ARMT1, Damage-control phosphatase ARMT1 in Homo sapiens (entries 1 to 246 of 738)

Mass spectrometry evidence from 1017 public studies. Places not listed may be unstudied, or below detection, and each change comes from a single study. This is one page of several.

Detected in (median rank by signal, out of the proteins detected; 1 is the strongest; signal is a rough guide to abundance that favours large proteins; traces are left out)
MCF7 and T47D cells | rank 460 of 7400 (1 study)
mammary xenograft tumor (Homo sapiens with Mus musculus) | rank 500 of 8100 (1 study)
hESC-derived organoids | rank 530 of 7200 (1 study)
trophectoderm-like cells | rank 630 of 8600 (1 study)
blastocyst | rank 560 of 5800 (1 study)
renal proximal tubular epithelial cells | rank 750 of 7500 (1 study)
renal proximal tubular epithelial cells (Homo sapiens with BK polyomavirus) | rank 760 of 7500 (1 study)
MCF7 cells | rank 580 of 4100 (36 studies, middle half 340 to 950)
Huh-7 Lunet cells | rank 480 of 2700 (1 study)
2102Ep cells | rank 570 of 3200 (1 study)
IGROV1 cells | rank 740 of 5200 (1 study)
low-grade serous ovarian cancer cells | rank 610 of 3400 (1 study)
naive pluripotent stem cells | rank 690 of 4300 (1 study)
lymphoma cell lines | rank 1100 of 9100 (1 study)
stem cell-derived cerebral organoids | rank 840 of 5600 (1 study)
prostate tumor orthograft (Homo sapiens with Mus musculus) | rank 620 of 3000 (1 study)
BT-474 cells | rank 880 of 5800 (4 studies, 290 to 1900)
cervical squamous cell carcinoma cells | rank 930 of 6300 (1 study)
cultured breast cell line | rank 980 of 6900 (1 study)
endometrium | rank 760 of 4000 (1 study)
embryonic stem cells | rank 1000 of 7200 (5 studies, 950 to 2200)
1321N1 cells | rank 1300 of 11000 (1 study)
AML cells | rank 970 of 6200 (2 studies, 810 to 1100)
MDA-MB-231-LM2 cells | rank 960 of 5600 (1 study)
NCI-H1568 cells | rank 1100 of 7200 (1 study)
microglia | rank 1100 of 7200 (1 study)
MUTZ-3 cells | rank 870 of 4200 (1 study)
NCI-H929 cells | rank 1300 of 8500 (1 study)
HepAD38 cells | rank 900 of 4400 (1 study)
T47D cells | rank 900 of 4300 (8 studies, middle half 500 to 1300)
SCaBER cells | rank 1000 of 5400 (1 study)
mammary epithelial and breast cancer cell lines | rank 910 of 4300 (1 study)
intestinal epithelial cell monolayers | rank 1000 of 5500 (1 study)
HFFF2 cells (Homo sapiens with Human betaherpesvirus 5) | rank 1200 of 6800 (1 study)
limbal epithelial stem cells | rank 910 of 4100 (1 study)
kidney tubulointerstitium | rank 1200 of 6800 (1 study)
seminal plasma | rank 400 of 780 (1 study)
semen | rank 610 of 1800 (1 study)
T-ALL cells | rank 1300 of 7500 (1 study)
hepatocyte-like cells | rank 840 of 3300 (1 study)
blood platelets | rank 890 of 3700 (2 studies, 530 to 1200)
circulating osteoprogenitor cells | rank 790 of 2900 (1 study)
CD4+CCR6+ T cells | rank 1100 of 5000 (1 study)
blood | rank 870 of 3400 (1 study)
testis | rank 1100 of 5700 (1 study)
MRC-5 cells (Homo sapiens with Simian adenovirus Y25 with Severe acute respiratory syndrome coronavirus 2) | rank 1200 of 5900 (1 study)
HFFF2 cells | rank 1300 of 6700 (1 study)
fibroblasts (Homo sapiens with human cytomegalovirus) | rank 1300 of 6600 (1 study)
retinal pigment epithelium | rank 1300 of 7100 (1 study)
OV81.2 cells | rank 1300 of 7200 (1 study)
HCC1937 cells | rank 1000 of 4100 (1 study)
hepatic progenitor cells | rank 910 of 3400 (1 study)
Merkel cell carcinoma xenograft tumor (Homo sapiens with Mus musculus) | rank 1600 of 11000 (1 study)
right ventricle myocardium | rank 810 of 2600 (1 study)
HAP1 cells | rank 1300 of 7000 (12 studies, middle half 1000 to 1700)
iPS cells | rank 990 of 3800 (4 studies, 820 to 1200)
placenta barrier model | rank 1400 of 7000 (1 study)
HFFF-TERT fibroblasts (Homo sapiens with Human betaherpesvirus 5) | rank 1400 of 7000 (2 studies, 1100 to 1700)
SKOV3-IP1 cells | rank 1300 of 6300 (1 study)
SNU-423 cells | rank 1300 of 6600 (1 study)
SGBS preadipocytes | rank 850 of 2600 (1 study)
fibroblasts (Homo sapiens with Human betaherpesvirus 5) | rank 1400 of 6900 (1 study)
JJN-3 cells | rank 1600 of 8400 (1 study)
SK-MEL-28 cells | rank 1800 of 11000 (1 study)
H460 cells | rank 1400 of 6500 (1 study)
organotypic epidermis | rank 1400 of 6700 (1 study)
LS180 cells | rank 1900 of 11000 (1 study)
Hep3B2.1-7 cells | rank 1400 of 6600 (1 study)
iPSC-derived microglia | rank 1200 of 4800 (4 studies, 570 to 1400)
A549-hACE2 cells | rank 1500 of 6700 (1 study)
nasal mucosa | rank 1100 of 4000 (1 study)
A549-hACE2 cells (Homo sapiens with Severe acute respiratory syndrome coronavirus 2) | rank 1500 of 6700 (1 study)
iPSC-derived neuronal cells | rank 1600 of 7600 (1 study)
SK-OV-3 cells | rank 1300 of 4800 (3 studies, 1200 to 1400)
stem cell-derived islets | rank 1300 of 4700 (1 study)
HepaRG cells | rank 900 of 2400 (1 study)
THP-1 macrophages (Homo sapiens with Vaccinia virus) | rank 1600 of 7200 (1 study)
NT2-D1 cells | rank 1300 of 4800 (1 study)
HFFF-TERT fibroblasts (Homo sapiens with human cytomegalovirus) | rank 1400 of 5800 (1 study)
induced pluripotent stem cells | rank 1600 of 7300 (17 studies, middle half 1300 to 1900)
C3A cells | rank 1100 of 3400 (1 study)
cultured adipocytes | rank 1500 of 6000 (1 study)
sperm | rank 970 of 2600 (9 studies, middle half 790 to 1300)
monocyte-derived macrophages | rank 1300 of 5000 (8 studies, middle half 1200 to 1800)
MCF7-TR cells | rank 680 of 1300 (1 study)
pancreatic duct-like organoids | rank 1400 of 5200 (2 studies, 1300 to 1500)
MO3.13 cells | rank 1100 of 3200 (1 study)
left ventricle myocardium | rank 1000 of 2700 (1 study)
cardiac organoids | rank 1400 of 5200 (2 studies, 890 to 1900)
macrophages | rank 1200 of 3900 (1 study)
kidney organoids | rank 1200 of 3800 (2 studies, 1100 to 1300)
medulla oblongata | rank 1100 of 2900 (1 study)
mesangial cells | rank 1600 of 6800 (1 study)
OMM2.5 cells | rank 1100 of 3400 (1 study)
skeletal muscle myotubes | rank 1200 of 3600 (1 study)
DAOY cells | rank 1500 of 5900 (2 studies, 1500 to 1600)
pluripotent stem cells | rank 1500 of 5600 (1 study)
NCI-H660 cells | rank 2000 of 9500 (1 study)
SU-DIPGXIII cells | rank 1000 of 2600 (1 study)
HFFF-TERT fibroblasts | rank 1700 of 6900 (2 studies, 1400 to 2000)
iPSC-derived cardiomyocyte differentiation culture | rank 1300 of 4400 (1 study)
KURAMOCHI cells | rank 1400 of 5100 (1 study)
293T cells (Homo sapiens with Severe acute respiratory syndrome coronavirus 2) | rank 1800 of 7600 (1 study)
pancreatic β-like cell spheroids | rank 990 of 2400 (1 study)
Caco-2 cells | rank 1400 of 4900 (6 studies, 920 to 2100)
stem cell-derived cardiomyocyte aggregates | rank 1300 of 4000 (1 study)
adipocytes | rank 1200 of 3700 (2 studies, 1200 to 1300)
Tig120 fibroblasts | rank 1200 of 3500 (1 study)
293T cells | rank 1500 of 5400 (2 studies, 1200 to 1800)
HFFF-TERT fibroblasts (Homo sapiens with Vaccinia virus) | rank 1700 of 6900 (2 studies, 1500 to 2000)
U1 cells (Homo sapiens with Human immunodeficiency virus 1) | rank 1700 of 6400 (1 study)
iPSC-derived macrophages | rank 1400 of 4500 (4 studies, 880 to 2200)
bronchial epithelial cells (Homo sapiens with Severe acute respiratory syndrome-related coronavirus) | rank 1500 of 5400 (1 study)
OPM-2 cells | rank 1900 of 8100 (1 study)
iPSC-derived retinal pigment epithelium | rank 1800 of 7600 (1 study)
double-positive cells | rank 1600 of 5800 (1 study)
T2 cells | rank 1400 of 4700 (1 study)
ES-2 cells | rank 1500 of 4800 (1 study)
dermal interstitial fluid | rank 760 of 1300 (1 study)
143B cells | rank 1400 of 4500 (1 study)
bronchial epithelial cells | rank 1600 of 5500 (1 study)
chronic lymphocytic leukemia cells | rank 1200 of 3000 (1 study)
kidney | rank 1400 of 4200 (4 studies, 970 to 1700)
soleus muscle | rank 1500 of 4700 (2 studies, 800 to 2100)
ChiPS4 cells | rank 1300 of 3900 (1 study)
COR-L24 cells | rank 2000 of 8500 (1 study)
iPSC-derived astrocytes (Homo sapiens with JC polyomavirus) | rank 1900 of 7600 (1 study)
iPSC-derived myoblasts | rank 1600 of 5700 (1 study)
bronchial epithelial cells (Homo sapiens with Severe acute respiratory syndrome coronavirus 2) | rank 1600 of 5400 (1 study)
A549 cells (Homo sapiens with Simian adenovirus Y25 with Severe acute respiratory syndrome coronavirus 2) | rank 1700 of 6400 (1 study)
prostate cancer organoids | rank 1800 of 7100 (1 study)
brain endothelial cells | rank 2000 of 8500 (1 study)
urinary bladder | rank 1500 of 4600 (1 study)
EOL-1 cells | rank 1600 of 5900 (1 study)
Huh7 cells | rank 1900 of 7400 (9 studies, middle half 1300 to 2200)
hepatocyte spheroids | rank 1200 of 3200 (3 studies, 1200 to 1800)
OCI-AML3 cells | rank 1400 of 4300 (3 studies, 880 to 1900)
glioblastoma cells | rank 1900 of 7200 (3 studies, 1600 to 4000)
kidney endothelial cells | rank 2000 of 8500 (1 study)
LM2 cells | rank 1900 of 7400 (1 study)
MRC-5 cells | rank 1500 of 4700 (2 studies, 1300 to 1800)
lymph node perfusate | rank 840 of 1500 (1 study)
MAST109 cells | rank 2100 of 8700 (1 study)
H1792 cells | rank 1200 of 2900 (1 study)
ACH-3P cells | rank 1100 of 2600 (1 study)
RPE1 cells | rank 1500 of 4600 (3 studies, 1500 to 2000)
MOLM-13 cells | rank 1900 of 7600 (2 studies, 1500 to 2300)
ovarian clear cell carcinoma cells | rank 1700 of 6100 (1 study)
HPAC cells | rank 1700 of 6100 (1 study)
kidney tubular epithelial cells | rank 2100 of 9200 (1 study)
iPSC-derived dopaminergic neurons | rank 2100 of 8800 (1 study)
HEK293T cells | rank 1700 of 5500 (41 studies, middle half 1300 to 2300)
breast tumor | rank 1400 of 3900 (6 studies, 200 to 2500)
naive T cells | rank 1600 of 5400 (1 study)
Huh7 cells (Homo sapiens with MERS coronavirus) | rank 1900 of 6900 (1 study)
HMy2.C1R cells | rank 2000 of 7700 (1 study)
urothelial cells | rank 1900 of 7500 (1 study)
Jurkat cells | rank 1800 of 6500 (15 studies, middle half 1700 to 2000)
skeletal muscle fibers | rank 1100 of 2300 (4 studies, 280 to 1600)
left ventricle | rank 1600 of 5000 (5 studies, 1200 to 2100)
jejunal enteroids | rank 1800 of 6700 (1 study)
HUVEC | rank 1800 of 6500 (5 studies, 950 to 3800)
NALM-6 cells | rank 2100 of 8100 (1 study)
HMEC-1 cells | rank 1300 of 3300 (1 study)
type 1 skeletal muscle fibers | rank 990 of 1900 (1 study)
heart left ventricle | rank 1500 of 4300 (4 studies, 940 to 2000)
MCF10A cells | rank 1800 of 6400 (6 studies, 770 to 3300)
Mast97 cells | rank 2100 of 8700 (1 study)
Huh7 cells (Homo sapiens with Severe acute respiratory syndrome coronavirus 2) | rank 2000 of 7600 (1 study)
monocytes (Homo sapiens with Zika virus) | rank 1200 of 2800 (1 study)
skeletal muscle | rank 1200 of 2600 (10 studies, middle half 880 to 1400)
urothelial cells (Homo sapiens with BK polyomavirus) | rank 2000 of 7500 (1 study)
lung endothelial cells | rank 2100 of 8500 (1 study)
ovarian tumor | rank 2000 of 7300 (3 studies, 1600 to 3100)
neurons | rank 1800 of 5800 (1 study)
MNT-1 cells | rank 1800 of 5800 (2 studies, 1200 to 2300)
AsPC-1 cells | rank 1700 of 5300 (2 studies, 1400 to 2000)
RCC4 cells | rank 1800 of 6300 (1 study)
myocardium | rank 1800 of 6000 (1 study)
SaOS-2 cells | rank 1700 of 5400 (2 studies, 1400 to 2000)
coronary artery smooth muscle cells | rank 1400 of 3800 (1 study)
colorectal cancer organoids | rank 1800 of 6200 (3 studies, 1200 to 2700)
liver | rank 1600 of 4800 (18 studies, middle half 1400 to 1900)
THP-1 macrophages | rank 1600 of 4800 (8 studies, middle half 1200 to 2400)
hepatocytes | rank 1500 of 4300 (6 studies, 1200 to 3200)
monocytes | rank 1200 of 2800 (1 study)
liver endothelial cells | rank 2200 of 8400 (1 study)
adrenal gland | rank 1900 of 6300 (3 studies, 1400 to 2600)
MDA-MB-415 cells | rank 1500 of 4000 (1 study)
pancreatic tumor | rank 2100 of 8200 (2 studies, 1900 to 2400)
MM6 cells | rank 1800 of 5900 (1 study)
iPSC-derived neural cells | rank 2100 of 8300 (1 study)
A673 cells | rank 1800 of 5900 (2 studies, 1200 to 2400)
HMC3 cells | rank 2100 of 8200 (1 study)
T24 cells | rank 2100 of 7700 (2 studies, 2000 to 2200)
ocular surface | rank 940 of 1600 (1 study)
Expi293F cells | rank 1400 of 3400 (1 study)
left atrium | rank 1700 of 5300 (1 study)
telencephalic organoids | rank 1800 of 5900 (1 study)
MEG-01 cells | rank 2000 of 7300 (2 studies, 1200 to 2900)
Ramos cells | rank 1600 of 4500 (5 studies, 740 to 2100)
endothelial cells | rank 1600 of 4300 (1 study)
iPSC-derived cardiomyocytes | rank 1900 of 6000 (7 studies, 1000 to 3000)
type 2 skeletal muscle fibers | rank 1000 of 1900 (1 study)
WM239A cells | rank 2000 of 7200 (1 study)
neural progenitor cells | rank 1900 of 6500 (4 studies, 1000 to 2400)
synovial fibroblasts | rank 1900 of 6000 (1 study)
cytotrophoblast progenitor cells | rank 1300 of 2900 (1 study)
bone marrow mesenchymal stromal cells | rank 1800 of 5800 (1 study)
LNCaP cells | rank 1900 of 6300 (5 studies, 1400 to 3300)
nasal epithelium ALI culture | rank 1600 of 4300 (1 study)
RD cells | rank 2100 of 7700 (2 studies, 960 to 3300)
hTERT RPE-1 cells | rank 2100 of 7100 (3 studies, 1600 to 2800)
MOLT-4 cells | rank 1800 of 5600 (2 studies, 1500 to 2100)
OECM-1 cells | rank 2000 of 6700 (1 study)
foreskin fibroblasts | rank 1500 of 3900 (2 studies, 1200 to 1900)
thyroid gland | rank 1500 of 4000 (1 study)
GP2d cells | rank 1900 of 6200 (1 study)
Flp-In 293 cells | rank 2200 of 7700 (1 study)
appendix | rank 1100 of 2000 (1 study)
iPSC-derived cardiac cells | rank 2000 of 6800 (1 study)
A549-ACE2 cells (Homo sapiens with Severe acute respiratory syndrome coronavirus 2) | rank 1900 of 5700 (3 studies, 1600 to 2400)
cardiac endothelial cells | rank 2300 of 8400 (1 study)
tonsil | rank 1500 of 3600 (2 studies, 1300 to 1700)
H9 embryonic stem cells | rank 1700 of 4600 (1 study)
HEK293 cells | rank 1900 of 6000 (45 studies, middle half 1400 to 2300)
cancer-associated fibroblasts | rank 2000 of 6700 (2 studies, 1000 to 3000)
A549-ACE2 cells | rank 1900 of 5700 (3 studies, 1800 to 2600)
Huh7 xenograft tumor (Homo sapiens with Mus musculus) | rank 1600 of 4400 (1 study)
choroid plexus organoids | rank 2000 of 6300 (1 study)
pericytes | rank 2000 of 6500 (1 study)
SNU-C5 cells (Homo sapiens with Escherichia coli) | rank 2400 of 9100 (1 study)
SW1710 cells | rank 1300 of 2500 (1 study)
Patu-T cells | rank 1300 of 2800 (1 study)
subcutaneous adipose tissue | rank 1700 of 4800 (2 studies, 960 to 2500)
HepG2 cells | rank 2000 of 6200 (19 studies, middle half 1500 to 2300)
KGN cells | rank 1600 of 4100 (3 studies, 1100 to 1900)
aortic endothelial cells | rank 2000 of 6100 (2 studies, 1600 to 2300)
anus | rank 1300 of 2600 (1 study)
JHOC-5 cells | rank 2100 of 6900 (2 studies, 1600 to 2500)
GAMG cells | rank 2100 of 7000 (2 studies, 1600 to 2700)
pancreatic stellate cells | rank 1600 of 4200 (1 study)
dental pulp stem cells | rank 1700 of 4400 (1 study)
lentoid bodies | rank 2400 of 8700 (1 study)
Huh7 cells (Homo sapiens with SARS coronavirus) | rank 2000 of 6500 (1 study)
cortical organoids | rank 1800 of 4900 (4 studies, 1700 to 3400)